== Homo sapiens CDC14A, Dual specificity protein phosphatase CDC14A ==

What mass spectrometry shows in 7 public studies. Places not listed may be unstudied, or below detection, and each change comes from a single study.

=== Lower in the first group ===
  invasive carcinoma vs FOXJ1-negative epithelium — laser-microdissected epithelial cells from human fallopian tube lesions and high-grade serous carcinoma — quantified only in FOXJ1 negative (n=6)
  day 3 of neuronal differentiation vs undifferentiated iPSCs — human KOLF2.1J iPSCs differentiated into neurons in culture — 1.8-fold (n=5)
  diabetic kidney disease vs non-diseased kidney — formalin-fixed paraffin-embedded kidney explant tissue from humans — 2-fold (n=5)
  compound T (48 h) vs DMSO — human NCI-H660 cells — 2.1-fold (n=3)

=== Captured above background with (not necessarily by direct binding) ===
  lysosomal APEX2 (LAMP1) vs cytosolic APEX2 (NES) — streptavidin pull-downs of APEX2-biotinylated proteins from human HEK293T cells — 11-fold (n=3)
  late endosome/lysosome APEX2 (LAMTOR1) vs cytosolic APEX2 (NES) — streptavidin pull-downs of APEX2-biotinylated proteins from human HEK293T cells — 6.8-fold (n=3)

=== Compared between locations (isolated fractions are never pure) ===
  FOXJ1-positive vs FOXJ1-negative epithelium — laser-microdissected epithelial cells from human fallopian tube lesions and high-grade serous carcinoma — 2.1-fold higher (n=25)

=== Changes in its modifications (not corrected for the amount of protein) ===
  S483 phosphorylation (Q9UNH5): 10% serum (10 min) vs untreated — human HaCaT cells — 23-fold higher (n=4)
  S484 phosphorylation (Q9UNH5): 10% serum (10 min) vs untreated — human MIA PaCa-2 cells — 4.2-fold lower (n=4)
  S484 phosphorylation (Q9UNH5): 4 days vs 0 min of differentiation — human pluripotent stem cells differentiating into cerebral organoids — 1.4-fold higher (n=4)
  S484 phosphorylation (Q9UNH5): 8 days vs 0 min of differentiation — human pluripotent stem cells differentiating into cerebral organoids — 1.3-fold higher (n=4)
  S583 phosphorylation (Q9UNH5): 10% serum (10 min) vs untreated — human cardiac myocytes (HCM) in culture — 4-fold lower (n=4)